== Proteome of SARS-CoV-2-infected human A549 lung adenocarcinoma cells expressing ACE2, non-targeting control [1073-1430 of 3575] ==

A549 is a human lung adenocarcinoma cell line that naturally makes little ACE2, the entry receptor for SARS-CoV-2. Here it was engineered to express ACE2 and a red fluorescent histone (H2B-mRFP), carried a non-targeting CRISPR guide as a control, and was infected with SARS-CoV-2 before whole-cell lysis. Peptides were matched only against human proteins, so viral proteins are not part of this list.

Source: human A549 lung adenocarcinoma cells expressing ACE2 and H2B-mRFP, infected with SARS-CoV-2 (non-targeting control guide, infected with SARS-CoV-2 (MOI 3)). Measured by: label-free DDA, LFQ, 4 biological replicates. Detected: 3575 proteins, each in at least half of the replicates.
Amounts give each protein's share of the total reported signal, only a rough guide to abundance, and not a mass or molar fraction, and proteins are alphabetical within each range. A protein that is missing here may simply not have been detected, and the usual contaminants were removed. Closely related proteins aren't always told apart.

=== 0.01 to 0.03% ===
- AASDHPPT
- ABCC1
- ABCF1
- ABCF2
- ACBD3
- ACE2
- ACIN1
- ACO2
- ACTL6A
- ADAM10
- ADAR
- ADSL
- AGFG1
- AGK
- AGPS
- AIMP1
- AK1
- ALDH18A1
- ALDH1B1
- ALDH2
- ALG1
- ANKRD39
- ARF5
- ARHGEF16
- ARL3
- ARPC1B
- ARPC3
- ARPP19
- ATP2B1
- ATP6V0D1
- BAG2
- BAIAP2L1
- BID
- BRK1
- BTF3L4
- CALD1
- CAT
- CCAR2
- CD81
- CD99
- CDH1
- CDV3
- CERS2
- CHCHD4
- CIAPIN1
- CIRBP
- CIT
- CKS1B
- CKS2
- CLN6
- CLTB
- CMPK1
- CNN3
- COA3
- COASY
- COPB2
- COPG1
- COPS2
- COPZ1
- CORO1B
- COX7A2L
- CPSF6
- CRIP2
- CRK
- CSDE1
- CSNK2A2
- CTNNA1
- CYB5R3
- DAP3
- DBNL
- DCTN1
- DDX19A
- DDX42
- DDX46
- DIABLO
- DIAPH1
- DKC1
- DNAJA3
- DNAJB11
- DNAJC9
- DNM1
- DNM1L
- DSP
- DUSP3
- DYNC1I2
- DYNC1LI1
- DYNLRB1
- DYNLT1
- EBNA1BP2
- ECI1
- EEF1E1
- EFHD2
- EGFR
- EIF2AK2
- EIF4A3
- EIF5B
- ELP1
- ENAH
- EPHA2
- EPN1
- EPS8L2
- ERLIN1
- ESYT1
- ETHE1
- FADS1
- FAM120A
- FANCI
- FARSB
- FDXR
- FN3KRP
- FOCAD
- FUBP3
- GALE
- GATD3
- GCLC
- GDI1
- GFPT1
- GGH
- GNAI3
- GNPDA1
- GNPNAT1
- GOLGA4
- GRPEL1
- GSN
- GTPBP4
- HGS
- HIBADH
- HINT2
- HM13
- HRAS
- HSD17B12
- HSD17B4
- HSDL2
- HSPA14
- HTATSF1
- HUWE1
- HYOU1
- IDH2
- IGFBP4
- IKBIP
- IST1
- ITGB5
- KGD4
- KPNA6
- LAMP1
- LAMTOR1
- LAP3
- LARP1
- LARS1
- LONP1
- LRRFIP1
- LSM14A
- LSM8
- MBNL1
- MCM2
- MFF
- MID1
- MLEC
- MPZL1
- MRPL23
- MRPL47
- MRPS34
- MSH6
- MSTO1
- MT-CO3
- MTHFD2
- MTREX
- NAPA
- NDUFA8
- NDUFAB1
- NDUFB7
- NDUFB9
- NDUFS2
- NDUFS3
- NDUFS4
- NDUFS6
- NEDD8
- NIBAN2
- NIPSNAP1
- NOP2
- NPLOC4
- NPM3
- NRCAM
- NSDHL
- NSUN2
- NT5C
- NT5C2
- NT5DC1
- NUP133
- NUP62
- NUP93
- OGDH
- PABPN1
- PAK2
- PBK
- PDHB
- PFDN5
- PGM1
- PHF5A
- PITRM1
- PLXNB2
- PMM2
- PNN
- PNPO
- POFUT1
- PPP1R14B
- PRMT5
- PRPSAP2
- PSIP1
- PSMD12
- PSMD14
- PSMD5
- PTGES2
- PYGL
- RALY
- RANBP3
- RBM25
- RBM39
- RBM4
- RCC1
- RCC2
- REEP5
- RNPS1
- RPA3
- RPAP3
- RPL36AL/RPL36A
- S100A16
- S100P
- SAFB
- SAMM50
- SAR1B
- SARNP
- SART3
- SCAMP3
- SCCPDH
- SCD
- SDC1
- SEC23A
- SEC23IP
- SEC24C
- SEC61B
- SEC62
- SEPTIN11
- SF3B4
- SF3B6
- SGTA
- SLC25A11
- SLC2A1
- SMC2
- SMC3
- SMS
- SNRNP40
- SNX1
- SNX2
- SPART
- SQOR
- SRI
- SRP54
- SRRM1
- SRRM2
- SRRT
- SRSF5
- STOM
- SUGT1
- SULT1A4/SULT1A3
- TBCE
- TFAM
- TFG
- TIMM10
- TM9SF2
- TMCO1
- TMED4
- TMED7
- TMEM106B
- TMEM43
- TNKS1BP1
- TOMM70
- TPD52
- TPMT
- TRIM25
- TRMT5
- TSFM
- TSG101
- TUBG1/TUBG2
- TXLNA
- TXNDC12
- TXNL1
- UBAP2L
- UBE2A
- UBR4
- UCHL5
- UNC45A
- UPF1
- UQCR10
- UQCRB
- USP39
- UTP20
- VDAC3
- VPS4A
- YTHDF3
- ZC3HAV1

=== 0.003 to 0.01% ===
- ABHD10
- ADI1
- ALDH9A1
- ANXA6
- ARL6IP5
- ASNS
- ATP5MF/PTCD1
- BOP1
- CCDC86
- CEACAM5
- CHD4
- CHLSN
- CLPTM1
- CPOX
- DNPH1
- GBE1
- GNG5/GNG5B
- GPS1
- GSTK1
- HAGH
- HP1BP3
- HS1BP3
- ISOC2
- LUC7L
- LUC7L3
- MACF1
- MKI67
- MPRIP
- MTDH
- MTX2
- NCLN
- NIP7
- NLN
- NUP98
- PAK4
- PAPSS2
- PGLS
- PHGDH
- POLE3
- PPP1CB
- PPP2R5D
- PSMF1
- PTBP3
- ROCK1
- RPL37A
- SCARB2
- SEPTIN8
- SKIC8
- SNRPB2
- SRC
- SRM
- SRSF10
- SYPL1
- TCERG1
- TOR1AIP1
- TPR
- ZMPSTE24